Gallus gallus Arginine--tRNA ligase, cytoplasmic (RARS)

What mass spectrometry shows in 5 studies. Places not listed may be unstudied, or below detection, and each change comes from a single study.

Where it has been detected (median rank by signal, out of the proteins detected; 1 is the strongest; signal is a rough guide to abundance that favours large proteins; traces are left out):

• DT40 cells: #510 of 6100 (1 study)
• chondrogenic micromass culture: #590 of 5900 (1 study)
• brain: #1300 of 6300 (1 study)
• liver: #1200 of 5300 (1 study)
• embryonic fibroblasts: #1200 of 2300 (1 study)

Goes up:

• chondrogenic micromass cultures from chicken embryonic limb bud chondroprogenitor cells; day 15 vs day 1 of chondrogenic culture: 1.5× (n=3)